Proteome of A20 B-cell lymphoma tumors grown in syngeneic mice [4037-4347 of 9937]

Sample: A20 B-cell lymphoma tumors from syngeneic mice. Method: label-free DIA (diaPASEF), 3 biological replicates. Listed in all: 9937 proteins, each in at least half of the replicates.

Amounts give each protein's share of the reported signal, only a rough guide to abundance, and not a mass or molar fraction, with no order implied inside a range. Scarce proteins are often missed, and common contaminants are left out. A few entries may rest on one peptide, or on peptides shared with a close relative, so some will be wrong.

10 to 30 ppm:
Abraxas1 [Q8BPZ8]; Actr10 [Q9QZB7]; Add3 [Q9QYB5]; Adissp [Q9D1K7]; Akap1 [O08715]; Aldh7a1 [Q9DBF1]; Alg1 [Q921Q3]; Alg11 [Q3TZM9]; Alkbh3 [Q8K1E6]; Angel2 [Q8K1C0]; Aph1a [Q8BVF7]; Appl2 [Q8K3G9]; Aqp1 [Q02013]; Arhgap27 [A2AB59]; Arhgap8 [Q9CXP4]; Arid1b [E9Q4N7]; Arl6ip6 [Q8BH07]; Arln [Q99M08]; Ascc3 [E9PZJ8]; Aspscr1 [Q8VBT9]; Atg16l1 [Q8C0J2]; Atg4b [Q8BGE6]; Atg5 [Q99J83]; Atp23 [Q9CWQ3]; Atp7a [Q64430]; Avl9 [Q80U56]; Bcl7c [O08664]; Bicd1 [Q8BR07].
Bud31 [Q6PGH1]; Ca14 [Q9WVT6]; Cacna1a [P97445]; Caprin1 [Q60865]; Casp6 [O08738]; Ccnb1 [P24860]; Ccnl1 [Q52KE7]; Cd1d1 [P11609]; Cdca7l [Q922M5]; Cdkn2aipnl [Q9D211]; Cep55 [Q8BT07]; Cfap58 [B2RW38]; Cfb [P04186]; Chd1 [P40201]; Chd1l [Q9CXF7]; Chd2 [E9PZM4]; Chst1 [Q9EQC0]; Churc1 [Q6DG52]; Cip2a [Q8BWY9]; Clcc1 [Q99LI2]; Clip1 [Q922J3]; Cnot2 [Q8C5L3]; Cnot7 [Q60809]; Cog2 [Q921L5]; Cog4 [Q8R1U1]; Col14a1 [Q80X19]; Commd7 [Q8BG94]; Commd8 [Q9CZG3].
Cox20 [Q9D7J4]; Crbn [Q8C7D2]; Crk [Q64010]; Crls1 [Q80ZM8]; Ctdspl2 [Q8BG15]; Cuedc2 [Q9CXX9]; Cul4a [Q3TCH7]; Cux1 [P53564]; Cxxc1 [Q9CWW7]; Cystm1 [Q8K353]; Cyth4 [Q80YW0]; Dctn4 [Q8CBY8]; Dda1 [Q9D9Z5]; Ddx28 [Q9CWT6]; Dhps [Q3TXU5]; Dhrs7 [Q9CXR1]; Dido1 [Q8C9B9]; Dmxl1 [Q6PNC0]; Dock9 [Q8BIK4]; Dph1 [Q5NCQ5]; Dph2 [Q9CR25]; Dvl2 [Q60838]; Dysf [Q9ESD7]; E2f4 [Q8R0K9]; Edem3 [Q2HXL6]; Elp5 [Q99L85]; Ep400 [Q8CHI8]; Epm2aip1 [Q8VEH5].
Ercc2 [O08811]; Ergic2 [Q9CR89]; Eri3 [Q8C460]; Exoc3 [Q6KAR6]; Fads1 [Q920L1]; Fam136a [Q9CR98]; Fam177a1 [Q8BR63]; Fau [P62862]; Fcgrt [Q61559]; Flnc [Q8VHX6]; Fmo5 [P97872]; Fntb [Q8K2I1]; Foxred1 [Q3TQB2]; Gadd45gip1 [Q9CR59]; Gcdh [Q60759]; Gfpt2 [Q9Z2Z9]; Gga1 [Q8R0H9]; Gga2 [Q6P5E6]; Gimap1 [P70224]; Gins3 [Q9CY94]; Gins4 [Q99LZ3]; Gmip [Q6PGG2]; Golga2 [Q921M4]; Golt1b [Q9CR60]; Gosr1 [O88630]; Gpsm3 [Q3U1Z5]; Grap [Q9CX99]; Grk6 [O70293].
Gtf2h2 [Q9JIB4]; Guf1 [Q8C3X4]; Hdac3 [O88895]; Heatr5b [Q8C547]; Hirip3 [Q8BLH7]; Hras [Q61411]; Hrob [Q32P12]; Ifitm2 [Q99J93]; Inava [Q7TN12]; Ipo8 [Q7TMY7]; Itch [Q8C863]; Itih1 [Q61702]; Katna1 [Q9WV86]; Kctd1 [Q5M956]; Kdelr2 [Q9CQM2]; Kif1c [O35071]; Kif20a [P97329]; Kif23 [E9Q5G3]; Lage3 [Q9CR70]; Larp4b [Q6A0A2]; Ldhb [P16125]; Lima1 [Q9ERG0]; Limd1 [Q9QXD8]; Lonp2 [Q9DBN5]; Lrp4 [Q8VI56]; Lrrc8c [Q8R502]; Lxn [P70202]; Mad2l1bp [Q9DCX1].
Maip1 [Q8BHE8]; Man2b2 [O54782]; Map1lc3b [Q9CQV6]; Map2k6 [P70236]; Mapk9 [Q9WTU6]; Marchf5 [Q3KNM2]; Mark3 [Q03141]; Mbnl3 [Q8R003]; Meaf6 [Q2VPQ9]; Med18 [Q9CZ82]; Mepce [Q8K3A9]; Mgme1 [Q9CXC3]; Minpp1 [Q9Z2L6]; Mlh1 [Q9JK91]; Mmgt1 [Q8K273]; Mnat1 [P51949]; Mospd2 [Q9CWP6]; Mphosph6 [Q9D1Q1]; Mrgbp [Q9DAT2]; Mrpl42 [Q9CPV3]; Mrps12 [O35680]; Mtarc1 [Q9CW42]; Mtmr2 [Q9Z2D1]; Mto1 [Q923Z3]; Nectin2 [P32507]; Nelfe [P19426]; Nt5dc1 [Q8C5P5]; Nudt16 [Q6P3D0].
Nusap1 [Q9ERH4]; Nxt1 [Q9QZV9]; Ogfr [Q99PG2]; Otud6b [Q8K2H2]; Oxnad1 [Q8VE38]; P01631 (Ig kappa chain V-II region 26-10); Pacc1 [Q9D771]; Pacs1 [Q8K212]; Pakap [O54931]; Pank4 [Q80YV4]; Papss1 [Q60967]; Parvb [Q9ES46]; Pcbd2 [Q9CZL5]; Pcyt1b [Q811Q9]; Pde3a [Q9Z0X4]; Pdlim7 [Q3TJD7]; Pex3 [Q9QXY9]; Pex5 [O09012]; Pi4kb [Q8BKC8]; Pik3c2a [Q61194]; Pik3cg [Q9JHG7]; Pip5k1a [P70182]; Pisd [Q8BSF4]; Pitpnc1 [Q8K4R4]; Pitpnm1 [O35954]; Pla2g4a [P47713]; Plin3 [Q9DBG5]; Plpp3 [Q99JY8].
Pnpla7 [A2AJ88]; Pnpla8 [Q8K1N1]; Pofut1 [Q91ZW2]; Pole2 [O54956]; Polr3c [Q9D483]; Polr3e [Q9CZT4]; Pphln1 [Q8K2H1]; Ppil2 [Q9D787]; Ppp1r12b [Q8BG95]; Ppp1r18 [Q8BQ30]; Ppp1r9b [Q6R891]; Ppp2r2d [Q925E7]; Prune1 [Q8BIW1]; Ptrhd1 [D3Z4S3]; Pus3 [Q9JI38]; Pycard [Q9EPB4]; Pyhin1 [Q8BV49]; Q8C3W1 (Uncharacterized protein C1orf198 homolog); Q8WUR0 (Protein C19orf12 homolog); Qpctl [Q8BH73]; Qsox2 [Q3TMX7]; R3hdm2 [Q80TM6]; Rab19 [P35294]; Rab9b [Q8BHH2]; Rabgap1 [A2AWA9]; Rabl6 [Q5U3K5]; Rad1 [Q9QWZ1]; Rbm15b [Q6PHZ5].
Rbmx [Q9WV02]; Retreg2 [Q6NS82]; Rfwd3 [Q8CIK8]; Rhoh [Q9D3G9]; Riok3 [Q9DBU3]; Rnf14 [Q9JI90]; Rnpc3 [Q3UZ01]; Rrp36 [Q3UFY0]; Saal1 [Q9D2C2]; Sap130 [Q8BIH0]; Sash3 [Q8K352]; Scyl2 [Q8CFE4]; Sde2 [Q8K1J5]; Setd1a [E9PYH6]; Slc15a4 [Q91W98]; Slc25a24 [Q8BMD8]; Slc25a46 [Q9CQS4]; Slc30a6 [Q8BJM5]; Slc31a1 [Q8K211]; Slc35b1 [P97858]; Slc35c1 [Q8BLX4]; Slc39a7 [Q31125]; Slmap [Q3URD3]; Smarcd1 [Q61466]; Smg8 [Q8VE18]; Smndc1 [Q8BGT7]; Smpd2 [O70572]; Smyd3 [Q9CWR2].
Snf8 [Q9CZ28]; Soat1 [Q61263]; Spryd7 [Q3TFQ1]; Srek1 [Q8BZX4]; Srgap2 [Q91Z67]; Srp19 [Q9D7A6]; St6gal1 [Q64685]; Steep1 [Q8VDP2]; Stk38 [Q91VJ4]; Surf1 [P09925]; Surf2 [P09926]; Tab1 [Q8CF89]; Tacc3 [Q9JJ11]; Taf6 [Q62311]; Tasor [Q69ZR9]; Tax1bp1 [Q3UKC1]; Tbc1d13 [Q8R3D1]; Tdp2 [Q9JJX7]; Tdrkh [Q80VL1]; Thada [A8C756]; Tia1 [P52912]; Tln2 [Q71LX4]; Tmem205 [Q91XE8]; Tmem38b [Q9DAV9]; Tmsb10 [Q6ZWY8]; Tp53rkb [Q99PW4]; Tpx2 [A2APB8]; Trappc12 [Q8K2L8].
Trappc2 [Q9CQP2]; Trappc2l [Q9JME7]; Trappc6b [Q9D289]; Trim27 [Q62158]; Ttc5 [Q99LG4]; Tuba8 [Q9JJZ2]; Uap1 [Q91YN5]; Ube2h [P62257]; Ube2q2 [Q8K2Z8]; Ube2r2 [Q6ZWZ2]; Ubxn4 [Q8VCH8]; Upp1 [P52624]; Uqcc5 [Q8C1Q6]; Uros [P51163]; Usf1 [Q61069]; Usf2 [Q64705]; Vars2 [Q3U2A8]; Vps26b [Q8C0E2]; Vps26c [O35075]; Vwa1 [Q8R2Z5]; Wdr4 [Q9EP82]; Wdr70 [Q3TWF6]; Wipf1 [Q8K1I7]; Ydjc [Q14BV6]; Ythdc2 [B2RR83]; Ythdf2 [Q91YT7]; Zdhhc20 [Q5Y5T1]; Zmat2 [Q9CPW7].
Znf326 [O88291]; Znhit2 [Q9QY66]; Zranb2 [Q9R020].